## FA 14:1

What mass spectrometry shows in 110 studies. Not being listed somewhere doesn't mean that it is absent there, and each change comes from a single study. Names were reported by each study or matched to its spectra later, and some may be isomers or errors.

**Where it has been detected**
- blood plasma (Homo sapiens) — 26 studies
- blood serum (Mus musculus) — 11 studies
- blood serum (Homo sapiens) — 9 studies
- blood plasma (Mus musculus) — 6 studies
- liver (Mus musculus) — 5 studies
- bone marrow-derived macrophages (Mus musculus) — 4 studies
- skeletal muscle (Mus musculus) — 3 studies
- lung (Mus musculus) — 3 studies
- cecal contents (Mus musculus) — 3 studies
- blood plasma (Rattus norvegicus) — 3 studies
- skeletal muscle (Bos taurus) — 2 studies
- cerebrospinal fluid (Homo sapiens) — 2 studies
- feces (Homo sapiens) — 2 studies
- A375 cells (Homo sapiens) — 2 studies
- red blood cells (Homo sapiens) — 2 studies
- kidney (Mus musculus) — 2 studies
- feces (Mus musculus) — 2 studies
- red blood cells (Mus musculus) — 2 studies
- spleen (Mus musculus) — 2 studies
- colon contents (Mus musculus) — 2 studies
- milk (Bos taurus) — 1 study
- MDCK cells (Canis lupus familiaris) — 1 study
- larva (Danio rerio) — 1 study
- HEK293 cells (Homo sapiens) — 1 study
- scalp (Homo sapiens) — 1 study
- K562 cells (Homo sapiens) — 1 study
- iPSC-derived cardiomyocytes (Homo sapiens) — 1 study
- blood serum (Homo sapiens with Plasmodium falciparum) — 1 study
- liver (Homo sapiens) — 1 study
- fibroblasts (Homo sapiens) — 1 study
- platelets (Homo sapiens) — 1 study
- induced neurons (Homo sapiens) — 1 study
- fallopian tube epithelial cells (Homo sapiens) — 1 study
- ovarian cancer cells (Homo sapiens) — 1 study
- left ventricle (Homo sapiens) — 1 study
- amniotic fluid (Homo sapiens) — 1 study
- umbilical cord blood plasma (Homo sapiens) — 1 study
- blood (Homo sapiens) — 1 study
- mammary epithelial stem-like cells (Homo sapiens) — 1 study
- A375-VR cells (Homo sapiens) — 1 study
- A549 cells (Homo sapiens) — 1 study
- MCF7 cells (Homo sapiens) — 1 study
- U2OS cells (Homo sapiens) — 1 study
- MDS-L cells (Homo sapiens) — 1 study
- adrenal gland (Mus musculus) — 1 study
- brown adipose tissue (Mus musculus) — 1 study
- ear skin (Mus musculus) — 1 study
- eye (Mus musculus) — 1 study
- small intestine (Mus musculus) — 1 study
- white adipose tissue (Mus musculus) — 1 study
- hindbrain (Mus musculus) — 1 study
- cecal contents (Mus musculus with Clostridioides difficile) — 1 study
- epididymal adipose tissue (Mus musculus) — 1 study
- cerebral cortex (Mus musculus) — 1 study
- blood (Mus musculus) — 1 study
- soft tissue sarcoma (Mus musculus) — 1 study
- blood plasma (Mus musculus with Plasmodium chabaudi) — 1 study
- lung airways (Mus musculus) — 1 study
- heart (Mus musculus) — 1 study
- duodenum (Mus musculus) — 1 study
- brain (Mus musculus) — 1 study
- colon (Mus musculus) — 1 study
- skeletal muscle (tibialis anterior) (Mus musculus) — 1 study
- skeletal muscle (upper arm) (Mus musculus) — 1 study
- 4T1 cells (Mus musculus) — 1 study
- blood CD8+ T cells (Mus musculus) — 1 study
- blood serum (Mus musculus with Toxoplasma gondii) — 1 study
- hippocampus (Mus musculus) — 1 study
- peripheral blood mononuclear cells (Mus musculus) — 1 study
- spleen macrophages (Mus musculus) — 1 study
- liver macrophages (Mus musculus) — 1 study
- cultured kidney cells (Mus musculus) — 1 study
- colon mucosa (Mus musculus) — 1 study
- CD8 CAR-T cells (Mus musculus) — 1 study
- stomach contents (Mus musculus) — 1 study
- proximal small intestine contents (Mus musculus) — 1 study
- mid small intestine contents (Mus musculus) — 1 study
- distal small intestine contents (Mus musculus) — 1 study
- bone marrow-derived macrophages (Mus musculus with Escherichia coli) — 1 study
- extensor digitorum longus muscle (Mus musculus) — 1 study
- soleus muscle (Mus musculus) — 1 study
- gastrocnemius muscle (Mus musculus) — 1 study
- spleen (Myotis lucifugus) — 1 study
- spleen (Myotis lucifugus with Pseudogymnoascus destructans) — 1 study
- white adipose tissue (Myotis lucifugus) — 1 study
- right ventricle (Rattus norvegicus) — 1 study
- hippocampus (Rattus norvegicus) — 1 study
- lung (Rattus norvegicus) — 1 study
- liver (Rattus norvegicus) — 1 study
- brown adipose tissue (Rattus norvegicus) — 1 study
- white adipose tissue (Rattus norvegicus) — 1 study
- kidney (Rattus norvegicus) — 1 study
- heart (Rattus norvegicus) — 1 study
- cultured cells (Salmonella enterica) — 1 study
- cultured cells (Trypanosoma brucei brucei) — 1 study
- feces (microbial community with Mus musculus) — 1 study
- feces (microbial community with Homo sapiens) — 1 study

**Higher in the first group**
- serum of adult male C57BL/6J mice | ozone vs air exposure, both on normal drinking water | 1.9x (n=8)
- serum of adult male C57BL/6J mice | offspring high-fat diet vs control diet, mothers on control diet | 3.3x (n=7)
- serum of male C57BL/6 STAM-model mice at 7 weeks of age | STZ plus high-fat diet (STAM) vs control at 7 weeks of age | 1.8x (n=5)
- serum of adults with cholelithiasis vs serum of adults | cholelithiasis with Liver-Gallbladder Damp-Heat syndrome vs healthy | 1.8x (n=28)
- bone marrow-derived macrophages from male C57BL/6J mice | TLR3 ligand (48 h) vs untreated | 1.6x (n=4)
- bone marrow-derived macrophages from male C57BL/6J mice | TLR4 ligand (48 h) vs untreated | 1.5x (n=4)
- bone marrow-derived macrophages from male C57BL/6J mice | TLR4 ligand (48 h) vs no ligand, both preloaded with acetylated LDL | 2x (n=4)
- bone marrow-derived macrophages differentiated in culture from C57BL/6J mice | TLR3 ligand (48 h) vs untreated | 1.8x (n=4)
- bone marrow-derived macrophages differentiated in culture from C57BL/6J mice | TLR4 ligand (48 h) vs untreated | 1.5x (n=4)
- bone marrow-derived macrophages from C57BL/6J mice | TLR3 ligand (48 h) vs untreated, wild type | 2x (n=3)
- bone marrow-derived macrophages from C57BL/6J mice | TLR3 ligand (48 h) vs untreated, TRIF knockout | 1.5x (n=4)
- bone marrow-derived macrophages from C57BL/6J mice | TLR2 ligand (48 h) vs untreated | 1.7x (n=4)
- bone marrow-derived macrophages from C57BL/6J mice | TLR3 ligand (48 h) vs untreated | 2.4x (n=4)
- bone marrow-derived macrophages from C57BL/6J mice | TLR4 ligand (48 h) vs untreated | 1.8x (n=4)
- bone marrow-derived macrophages from C57BL/6J mice | TLR7 ligand (48 h) vs untreated | 1.8x (n=4)
- bone marrow-derived macrophages from C57BL/6J mice | TLR9 ligand (48 h) vs untreated | 1.6x (n=4)
- bone marrow-derived macrophages from C57BL/6J mice, wild-type | TLR3 ligand vs untreated | 1.8x (n=4)
- bone marrow-derived macrophages from mice, cultured with L929-conditioned medium | LPS priming and ATP stimulation vs untreated | 12x (n=4)
- liver of weanling male mice born to dams fed chow or Western-style diet | maternal Western-style diet vs maternal chow diet | 11x (n=3)
- lungs of 10-week-old female db/db mice vs lungs of 10-week-old female WT C57BL/6J mice | db/db vs WT, both exposed to room air | 3.3x (n=8)
- cooked pectoralis profundus muscle of Black Angus cattle | pasture-finished vs grain-finished | 1.8x (n=18)
- spleen of mice | 7 Gy irradiation vs not irradiated, both iron-infused | 3.2x (n=5)

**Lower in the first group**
- blood plasma of healthy adults with overweight or obesity | low-dose glucagon infusion 4 h vs before infusion | 3.4x (n=11)
- blood plasma of healthy adults with overweight or obesity | high-dose glucagon infusion 4 h vs before infusion | 5.4x (n=10)
- luminal contents of the cecum of C57BL/6 mice | amoxicillin vs vehicle | 3.4x (n=6)
- mouse Ift88-null kidney cells | Ift88 knockout vs Ift88 rescue | 2.5x (n=6)
- liver of adult male mice | chronic 10% CCl4 vs olive oil control | 3.8x (n=6)
- mitochondria isolated from human U2OS cells | FADS2 knockout vs wild type, both untreated | 5.2x (n=4)